**Mus musculus Cyclin-dependent kinase 4 inhibitor D (Cdkn2d) [Q60773]**

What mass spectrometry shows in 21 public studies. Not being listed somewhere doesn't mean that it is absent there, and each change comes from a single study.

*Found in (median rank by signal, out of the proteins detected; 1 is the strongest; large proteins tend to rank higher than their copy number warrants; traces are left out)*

  bone marrow neutrophils — no. 2300 of 3700 (2 studies, 2100 to 2500)
  femur — no. 3100 of 6200 (1 study)
  cytotoxic T cells — no. 3300 of 6600 (1 study)
  spleen — no. 3800 of 8600 (3 studies, 2300 to 5500)
  lung neutrophils — no. 2600 of 3800 (1 study)
  round spermatids — no. 3900 of 7000 (1 study)
  bone marrow inflammatory monocytes — no. 3900 of 6700 (1 study)
  pelvis — no. 3800 of 6100 (1 study)
  activated splenocytes — no. 3500 of 5000 (1 study)
  MIN6 cells — no. 4800 of 8300 (1 study)
  forearm bone — no. 4300 of 6400 (1 study)
  hippocampus — no. 4500 of 6800 (1 study)
  cortex — no. 4600 of 6700 (1 study)
  spermatocytes — no. 4800 of 7000 (1 study)
  Th2 cells — no. 4900 of 7100 (1 study)

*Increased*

  TLR9 ligand added vs none, in wild-type B cells stimulated with anti-IgM and anti-CD40 — splenic CD23+ B cells from mice, purified and stimulated in vitro — 1.7× (n=4)
  TLR9 ligand added vs none, in Rock1 knockout B cells stimulated with anti-IgM and anti-CD40 — splenic CD23+ B cells from mice, purified and stimulated in vitro — 2× (n=4)
  day 4 neutrophils vs day 0 progenitors, control cells — neutrophils differentiated from mouse Hoxb8 cells for 4 days vs mouse Hoxb8 cell-derived progenitors, before differentiation — 2.4× (n=3)
  Psmb7 knockout vs ROSA control knockout, both stimulated with LPS — RAW264.7-Dox-Cas9 mouse macrophage cells with Cas9 induced by doxycycline — 1.8× (n=3)
  early diplotene vs late pachytene spermatocytes — sorted male germ cells from mouse testis — 1.9× (n=3)

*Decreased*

  GATA-2 -77 enhancer mutant vs wild type — FACS-sorted blood progenitor cells from mice — 2.3× (n=3)
  Compound 27 Elovl1 inhibitor (7 days) vs vehicle — membrane fraction of bone marrow cells from INR leukemic mice co-cultured with bone marrow endothelial cells — quantified only in 7 d vehicle (n=3)
  Dot1l knockout vs wild type — mouse CD8 T cells activated and expanded in culture for 8 days — 1.6× (n=4)
  cycloheximide vs none, during 4.5 h anti-CD3 restimulation, Usp30 knockout — in vitro activated cytotoxic T lymphocytes from mouse, maintained in IL-2 — 2.6× (n=4)
  anti-CD3 restimulation (4.5 h) vs IL-2 maintained unstimulated, both untreated — mouse cytotoxic T lymphocytes (CD8+ effector T cells) expanded in culture — 1.8× (n=4)
  CpG vs mock — MutuDC dendritic cell line from mouse — 2.3× (n=3)
  round spermatids vs late diplotene spermatocytes — sorted male germ cells from mouse testis — 2.4× (n=3)
  zygotene vs leptotene spermatocytes — sorted male germ cells from mouse testis — 2.6× (n=3)
  4 weeks vs 1 week of age — spleen of C57BL/6J mice — 3.2× (n=10)
  8 weeks vs 4 weeks of age — spleen of C57BL/6J mice — 2.2× (n=10)